== Small molecules identified in raw African blue basil leaves (Ocimum) ==

Raw leaves of African blue basil, a hybrid basil cultivar, were extracted with ethanol and analysed by reversed-phase LC-MS/MS in positive ion mode. Compounds were named by matching fragment spectra to spectral libraries.

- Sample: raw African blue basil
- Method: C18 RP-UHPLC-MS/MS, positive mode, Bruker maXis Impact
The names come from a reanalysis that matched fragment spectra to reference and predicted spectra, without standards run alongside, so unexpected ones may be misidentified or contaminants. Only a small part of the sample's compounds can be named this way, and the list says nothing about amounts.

- 12-Hydroxyjasmonic acid
- Antheraxanthin
- Carnosol
- Nevadensin
- Phenylalanine
- Riboflavin
- Tryptophan

The methoxylated flavone nevadensin, reported from basil, and the abietane diterpene carnosol, better known from rosemary and sage, were matched. The xanthophyll antheraxanthin comes from the photosynthetic membranes of the leaf.